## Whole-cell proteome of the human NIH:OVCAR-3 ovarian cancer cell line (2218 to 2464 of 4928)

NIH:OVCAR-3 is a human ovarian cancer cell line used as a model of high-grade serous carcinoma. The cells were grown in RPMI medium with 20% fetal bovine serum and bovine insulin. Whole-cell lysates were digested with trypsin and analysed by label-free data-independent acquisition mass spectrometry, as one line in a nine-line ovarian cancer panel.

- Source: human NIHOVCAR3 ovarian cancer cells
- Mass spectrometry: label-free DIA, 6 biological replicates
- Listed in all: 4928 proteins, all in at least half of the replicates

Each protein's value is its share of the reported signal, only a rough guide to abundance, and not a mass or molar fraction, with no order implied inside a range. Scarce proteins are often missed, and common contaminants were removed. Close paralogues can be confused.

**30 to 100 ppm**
ACACA (Acetyl-CoA carboxylase 1); ACOT1 (Acyl-coenzyme A thioesterase 1); ACSS2 (Acetyl-coenzyme A synthetase, cytoplasmic); ACTR1A (Alpha-centractin); ADISSP (Adipose-secreted signaling protein); AIG1 (Androgen-induced gene 1 protein); AP1G2 (AP-1 complex subunit gamma-like 2); AP3D1 (AP-3 complex subunit delta-1); AP3M1 (AP-3 complex subunit mu-1); APOE (Apolipoprotein E).
AQR (RNA helicase aquarius); ARMC8 (Armadillo repeat-containing protein 8); ASRGL1 (Isoaspartyl peptidase/L-asparaginase); ATP6V0D1 (V-type proton ATPase subunit d 1); ATP6V1C1 (V-type proton ATPase subunit C 1); ATXN7L3B (Ataxin-7-like protein 3B); B4GALT1 (Beta-1,4-galactosyltransferase 1); BABAM2 (BRISC and BRCA1-A complex member 2); BACC1 (BPTF-associated chromatin complex component 1); BAIAP2L1 (BAR/IMD domain-containing adapter protein 2-like 1).
BAZ1A (Bromodomain adjacent to zinc finger domain protein 1A); BTF3 (Transcription factor BTF3); C11orf54 (Ester hydrolase C11orf54); C19orf12 (Protein C19orf12); CC2D1A (Coiled-coil and C2 domain-containing protein 1A); CCDC124 (Coiled-coil domain-containing protein 124); CD151 (CD151 antigen); CD46 (Membrane cofactor protein); CDK2 (Cyclin-dependent kinase 2); CEMIP2 (Cell surface hyaluronidase CEMIP2).
CHMP4A (Charged multivesicular body protein 4a); CIP2A (Protein CIP2A); CLASP1 (CLIP-associating protein 1); CLP1 (Polyribonucleotide 5'-hydroxyl-kinase Clp1); CLPB (Mitochondrial disaggregase); CLPTM1L (Lipid scramblase CLPTM1L); CLTB (Clathrin light chain B); CMAS (N-acylneuraminate cytidylyltransferase); CNNM4 (Metal transporter CNNM4); CNP (2',3'-cyclic-nucleotide 3'-phosphodiesterase).
COIL (Coilin); COX7A2 (Cytochrome c oxidase subunit 7A2, mitochondrial); CPD (Carboxypeptidase D); CPPED1 (Serine/threonine-protein phosphatase CPPED1); CRK (Adapter molecule crk); CSNK2A2 (Casein kinase II subunit alpha'); CTSA (Lysosomal protective protein); CUSTOS (Protein CUSTOS); DBT (Lipoamide acyltransferase component of branched-chain alpha-keto acid dehydrogenase complex, mitochondrial); DCLK2 (Serine/threonine-protein kinase DCLK2).
DHX8 (ATP-dependent RNA helicase DHX8); DIDO1 (Death-inducer obliterator 1); DNAJC13 (DnaJ homolog subfamily C member 13); DNTTIP2 (Deoxynucleotidyltransferase terminal-interacting protein 2); DPCD (Protein DPCD); DPH5 (Diphthine methyl ester synthase); EEA1 (Early endosome antigen 1); EFL1 (Elongation factor-like GTPase 1); EGFR (Epidermal growth factor receptor); EIF2AK2 (Interferon-induced, double-stranded RNA-activated protein kinase).
EIPR1 (EARP and GARP complex-interacting protein 1); ELOVL5 (Very long chain fatty acid elongase 5); ERC1 (ELKS/Rab6-interacting/CAST family member 1); ERGIC1 (Endoplasmic reticulum-Golgi intermediate compartment protein 1); ETHE1 (Persulfide dioxygenase ETHE1, mitochondrial); FADS1 (Acyl-CoA (8-3)-desaturase); FAH (Fumarylacetoacetase); FIP1L1 (Pre-mRNA 3'-end-processing factor FIP1); FLOT2 (Flotillin-2); FNBP1 (Formin-binding protein 1).
FNTA (Protein farnesyltransferase/geranylgeranyltransferase type-1 subunit alpha); FXN (Frataxin, mitochondrial); G3BP2 (Ras GTPase-activating protein-binding protein 2); GALK2 (N-acetylgalactosamine kinase); GALNT7 (N-acetylgalactosaminyltransferase 7); GCDH (Glutaryl-CoA dehydrogenase, mitochondrial); GCLC (Glutamate--cysteine ligase catalytic subunit); GCLM (Glutamate--cysteine ligase regulatory subunit); GLYR1 (Cytokine-like nuclear factor N-PAC); GNAQ (Guanine nucleotide-binding protein G(q) subunit alpha).
GNPNAT1 (Glucosamine 6-phosphate N-acetyltransferase); GOLGA2 (Golgin subfamily A member 2); GOLGA5 (Golgin subfamily A member 5); GOLM2 (Protein GOLM2); GPD1L (Glycerol-3-phosphate dehydrogenase 1-like protein); GPHN (Gephyrin); GPX8 (Probable glutathione peroxidase 8); GSTK1 (Glutathione S-transferase kappa 1); GSTT1 (Glutathione S-transferase theta-1); GTF2F1 (General transcription factor IIF subunit 1).
HARS2 (Histidine--tRNA ligase, mitochondrial); HEBP1 (Heme-binding protein 1); HMOX2 (Heme oxygenase 2); HSD17B8 ((3R)-3-hydroxyacyl-CoA dehydrogenase); HSDL2 (Hydroxysteroid dehydrogenase-like protein 2); HSPA13 (Heat shock 70 kDa protein 13); HSPBP1 (Hsp70-binding protein 1); IDH2 (Isocitrate dehydrogenase [NADP], mitochondrial); IGFBP3 (Insulin-like growth factor-binding protein 3); IK (Protein Red).
INF2 (Inverted formin-2); INTS3 (Integrator complex subunit 3); JAGN1 (Protein jagunal homolog 1); KIF4A (Chromosome-associated kinesin KIF4A); KRR1 (KRR1 small subunit processome component homolog); LAMTOR3 (Ragulator complex protein LAMTOR3); LCP1/PLS3 (Plastin-2); LLGL1 (Lethal(2) giant larvae protein homolog 1); LSM12 (Protein LSM12); LXN (Latexin).
MAN1B1 (Endoplasmic reticulum mannosyl-oligosaccharide 1,2-alpha-mannosidase); MAP7 (Ensconsin); MAPRE3 (Microtubule-associated protein RP/EB family member 3); MCAM (Cell surface glycoprotein MUC18); MEAK7 (MTOR-associated protein MEAK7); MOB1B/MOB1A (MOB kinase activator 1B); MPRIP (Myosin phosphatase Rho-interacting protein); MPST (3-mercaptopyruvate sulfurtransferase); MRPL16 (Large ribosomal subunit protein uL16m); MRPL38 (Large ribosomal subunit protein mL38).
MRPL44 (Large ribosomal subunit protein mL44); MRPS14 (Small ribosomal subunit protein uS14m); MRPS27 (Small ribosomal subunit protein mS27); MRPS28 (Small ribosomal subunit protein bS1m); MSLN (Mesothelin); MT-CO1 (Cytochrome c oxidase subunit 1); MTA1 (Metastasis-associated protein MTA1); MTA3 (Metastasis-associated protein MTA3); MTX1 (Metaxin-1); MYL6B (Myosin light chain 6B).
NAA10 (N-alpha-acetyltransferase 10); NAA16/NAA15 (N-alpha-acetyltransferase 16, NatA auxiliary subunit); NDUFA12 (NADH dehydrogenase [ubiquinone] 1 alpha subcomplex subunit 12); NDUFA13 (NADH dehydrogenase [ubiquinone] 1 alpha subcomplex subunit 13); NDUFAF2 (NADH dehydrogenase [ubiquinone] 1 alpha subcomplex assembly factor 2); NDUFAF4 (NADH dehydrogenase [ubiquinone] 1 alpha subcomplex assembly factor 4); NDUFB8 (NADH dehydrogenase [ubiquinone] 1 beta subcomplex subunit 8, mitochondrial); NELFB (Negative elongation factor B); NEU1 (Sialidase-1); NIPSNAP3A (Protein NipSnap homolog 3A).
NMI (N-myc-interactor); NOB1 (RNA-binding protein NOB1); NPM3 (Nucleoplasmin-3); NSUN5 (28S rRNA (cytosine-C(5))-methyltransferase); NUCB1 (Nucleobindin-1); NUDCD2 (NudC domain-containing protein 2); NUDT2 (Bis(5'-nucleosyl)-tetraphosphatase [asymmetrical]); NUP133 (Nuclear pore complex protein Nup133); OGA (Protein O-GlcNAcase); OXSR1 (Serine/threonine-protein kinase OSR1).
PAM16 (Mitochondrial import inner membrane translocase subunit TIM16); PAPSS1 (Bifunctional 3'-phosphoadenosine 5'-phosphosulfate synthase 1); PARP9 (Protein mono-ADP-ribosyltransferase PARP9); PARVA (Alpha-parvin); PATJ (InaD-like protein); PCYT2 (Ethanolamine-phosphate cytidylyltransferase); PDCD2L (Programmed cell death protein 2-like); PDIA5 (Protein disulfide-isomerase A5); PHAX (Phosphorylated adapter RNA export protein); PHPT1 (14 kDa phosphohistidine phosphatase).
PICALM (Phosphatidylinositol-binding clathrin assembly protein); POLR2E (DNA-directed RNA polymerases I, II, and III subunit RPABC1); POLR2J (DNA-directed RNA polymerase II subunit RPB11-a); POMP (Proteasome maturation protein); POP1 (Ribonucleases P/MRP protein subunit POP1); PPME1 (Protein phosphatase methylesterase 1); PPP2R2A (Serine/threonine-protein phosphatase 2A 55 kDa regulatory subunit B alpha isoform); PPP4R3A (Serine/threonine-protein phosphatase 4 regulatory subunit 3A); PRAF2 (PRA1 family protein 2); PRMT3 (Protein arginine N-methyltransferase 3).
PSMG2 (Proteasome assembly chaperone 2); PTBP3 (Polypyrimidine tract-binding protein 3); PTCD3 (Small ribosomal subunit protein mS39); PTDSS1 (Phosphatidylserine synthase 1); PTGIS (Prostacyclin synthase); PUM1 (Pumilio homolog 1); PUS7 (Pseudouridylate synthase 7 homolog); PWP1 (Periodic tryptophan protein 1 homolog); PXDN (Peroxidasin homolog); QTRT1 (Queuine tRNA-ribosyltransferase catalytic subunit 1).
RAP1GDS1 (Rap1 GTPase-GDP dissociation stimulator 1); RBBP7 (Histone-binding protein RBBP7); RBM12B (RNA-binding protein 12B); RDH13 (Retinol dehydrogenase 13); REXO2 (Oligoribonuclease, mitochondrial); RHPN2 (Rhophilin-2); RO60 (RNA-binding protein RO60); ROCK2 (Rho-associated protein kinase 2); RPL7L1 (Ribosomal protein uL30-like); RPP30 (Ribonuclease P protein subunit p30).
RRAS (Ras-related protein R-Ras); RTN3 (Reticulon-3); SAP30BP (SAP30-binding protein); SCPEP1 (Retinoid-inducible serine carboxypeptidase); SH3BGRL3 (SH3 domain-binding glutamic acid-rich-like protein 3); SLBP (Histone RNA hairpin-binding protein); SLC35A4 (SLC35A4 upstream open reading frame protein); SLC44A1 (Choline transporter-like protein 1); SLFN5 (Schlafen family member 5); SLTM (SAFB-like transcription modulator).
SMARCAD1 (SWI/SNF-related matrix-associated actin-dependent regulator of chromatin subfamily A containing DEAD/H box 1); SMARCE1 (SWI/SNF-related matrix-associated actin-dependent regulator of chromatin subfamily E member 1); SMYD5 (Protein-lysine N-trimethyltransferase SMYD5); SNAP29 (Synaptosomal-associated protein 29); SNF8 (Vacuolar-sorting protein SNF8); SNRPGP15/SNRPG (Putative small nuclear ribonucleoprotein G-like protein 15); STK3 (Serine/threonine-protein kinase 3); STT3B (Dolichyl-diphosphooligosaccharide--protein glycosyltransferase subunit STT3B); SUPV3L1 (ATP-dependent RNA helicase SUPV3L1, mitochondrial); TAF6L (TAF6-like RNA polymerase II p300/CBP-associated factor-associated factor 65 kDa subunit 6L).
TAX1BP3 (Tax1-binding protein 3); TCF25 (Ribosome quality control complex subunit TCF25); TEX10 (Testis-expressed protein 10); THBS3 (Thrombospondin-3); THOC1 (THO complex subunit 1); THOP1 (Thimet oligopeptidase); TIMM9 (Mitochondrial import inner membrane translocase subunit Tim9); TLE1 (Transducin-like enhancer protein 1); TNIK (TRAF2 and NCK-interacting protein kinase); TOR1AIP1 (Torsin-1A-interacting protein 1).
TP53 (Cellular tumor antigen p53); TRAPPC8 (Trafficking protein particle complex subunit 8); TRUB1 (Pseudouridylate synthase TRUB1); TSR1 (Pre-rRNA-processing protein TSR1 homolog); UBE2S (Ubiquitin-conjugating enzyme E2 S); UBE3C (Ubiquitin-protein ligase E3C); UBE4A (Ubiquitin conjugation factor E4 A); UBFD1 (Ubiquitin domain-containing protein UBFD1); UBQLN4 (Ubiquilin-4); UQCC1 (Ubiquinol-cytochrome c reductase complex assembly factor 1).
UQCRQ (Cytochrome b-c1 complex subunit 8); USP19 (Ubiquitin carboxyl-terminal hydrolase 19); USP25 (Ubiquitin carboxyl-terminal hydrolase 25); UTP20 (Small subunit processome component 20 homolog); UTP3 (Something about silencing protein 10); VAMP7 (Vesicle-associated membrane protein 7); VASP (Vasodilator-stimulated phosphoprotein); WBP11 (WW domain-binding protein 11); XPO5 (Exportin-5); YIF1B (Protein YIF1B).
YKT6 (Synaptobrevin homolog YKT6); YTHDF2 (YTH domain-containing family protein 2); ZHX2 (Zinc fingers and homeoboxes protein 2); ZNF326 (DBIRD complex subunit ZNF326); ZNF384 (Zinc finger protein 384); ZNF512 (Zinc finger protein 512); ZNF622 (Cytoplasmic 60S subunit biogenesis factor ZNF622).